== LOC107963928 – Glutelin type-A 1 in Gossypium hirsutum ==

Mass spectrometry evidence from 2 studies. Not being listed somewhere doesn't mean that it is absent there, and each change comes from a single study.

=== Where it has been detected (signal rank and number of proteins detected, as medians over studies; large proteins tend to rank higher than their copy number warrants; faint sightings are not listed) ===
- mature pollen: #120 of 4400 (1 study)
- pollen: #55 of 810 (1 study)
- pollen, binucleate microspore stage: #160 of 4500 (1 study)
- anther: #580 of 3100 (1 study)
- pollen, tetrad stage: #970 of 4400 (1 study)
- pollen, uninucleate microspore stage: #1000 of 4400 (1 study)